**Glycine max LOC100819730 – Sucrose synthase [I1MHJ6]**

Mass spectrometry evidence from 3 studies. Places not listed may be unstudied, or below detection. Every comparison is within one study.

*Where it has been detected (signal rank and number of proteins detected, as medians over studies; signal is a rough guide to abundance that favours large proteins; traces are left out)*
  radicle: no. 480 of 3100 (1 study)
  root: no. 720 of 5500 (1 study)
  leaf: no. 3900 of 7200 (1 study)